Title: Phosphonate S65 NEDD8 versus unmodified NEDD8 as bait in human HEK293T cell extract

Two Strep-tagged NEDD8 baits were compared for the proteins they capture from HEK293T whole-cell extract: one carrying a non-hydrolyzable phosphonate mimic of phosphoserine 65, and unmodified NEDD8. S65 sits in a region whose phosphorylation changes the conformation of ubiquitin-fold proteins. Bound proteins were measured by label-free mass spectrometry.

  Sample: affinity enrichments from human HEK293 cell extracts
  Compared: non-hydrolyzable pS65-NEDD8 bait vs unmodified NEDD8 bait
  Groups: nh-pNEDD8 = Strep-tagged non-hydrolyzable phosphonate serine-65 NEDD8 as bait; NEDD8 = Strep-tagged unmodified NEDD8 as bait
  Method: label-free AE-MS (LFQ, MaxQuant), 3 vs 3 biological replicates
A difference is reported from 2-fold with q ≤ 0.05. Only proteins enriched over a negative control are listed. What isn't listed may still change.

Of 350 proteins tested, 6 were higher and 18 lower in “nh-pNEDD8” than in “NEDD8”.

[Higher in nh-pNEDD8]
Symbol	Name	Fold	Same direction in
HSPA4L	Heat shock 70 kDa protein 4L	41x	3/3
HSPH1	Heat shock protein 105 kDa	4x	3/3
HSPA8	Heat shock cognate 71 kDa protein	4x	3/3
HSPA1B/HSPA1A	Heat shock 70 kDa protein 1B	3.8x	3/3
HSPA4	Heat shock 70 kDa protein 4	3.4x	3/3
HSPA5	Endoplasmic reticulum chaperone BiP	2.4x	3/3

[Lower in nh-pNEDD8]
Symbol	Protein name	Fold	Same direction in
UBA1	Ubiquitin-like modifier-activating enzyme 1	16x	3/3
UBE2D3/UBE2D2	Ubiquitin-conjugating enzyme E2 D3	15x	2/2
OTUB1	Ubiquitin thioesterase OTUB1	11x	3/3
USP3	Ubiquitin carboxyl-terminal hydrolase 3	10x	2/2
UBE2L3/UBE2L5	Ubiquitin-conjugating enzyme E2 L3	9.8x	3/3
COPS5	COP9 signalosome complex subunit 5	9.1x	3/3
UBE2N/UBE2NL	Ubiquitin-conjugating enzyme E2 N	7x	3/3
USP5	Ubiquitin carboxyl-terminal hydrolase 5	6.6x	3/3
RPS27A	Ubiquitin-ribosomal protein eS31 fusion protein	6.3x	3/3
CUL3	Cullin-3	6.2x	3/3
COPS4	COP9 signalosome complex subunit 4	5.7x	3/3
COPS6	COP9 signalosome complex subunit 6	5.5x	3/3
GPS1	COP9 signalosome complex subunit 1	4.3x	3/3
UCHL1	Ubiquitin carboxyl-terminal hydrolase isozyme L1	4.2x	3/3
COPS2	COP9 signalosome complex subunit 2	4x	3/3
UCHL3	Ubiquitin carboxyl-terminal hydrolase isozyme L3	3x	3/3

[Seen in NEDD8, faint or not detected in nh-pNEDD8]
Gene	Protein	Replicates detected
UBE2E1	Ubiquitin-conjugating enzyme E2 E1	3/3
UBE2C	Ubiquitin-conjugating enzyme E2 C	3/3

HSP70-family chaperones, led by HSPA4L, are captured more strongly by the phosphomimetic NEDD8, whereas ubiquitin E1 and E2 enzymes, several deubiquitinases, CUL3 and COP9 signalosome subunits bind less. The naturally phosphorylated NEDD8 bait shows this pattern only weakly, possibly because it loses its phosphate in extract or contains some unmodified NEDD8, so the effect is strongest for the phosphonate analogue.